XP_046755365.1 (alanine--tRNA ligase, cytoplasmic isoform X1), Gallus gallus

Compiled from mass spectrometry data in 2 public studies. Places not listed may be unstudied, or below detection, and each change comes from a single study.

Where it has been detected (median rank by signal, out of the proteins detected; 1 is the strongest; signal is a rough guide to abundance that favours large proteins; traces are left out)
DF-1 cells	no. 120 of 2800 (1 study)
DF-1 cells (Gallus gallus with Infectious bursal disease virus)	no. 140 of 2900 (1 study)
upper beak epithelium	no. 350 of 1500 (1 study)
egg tooth	no. 410 of 1400 (1 study)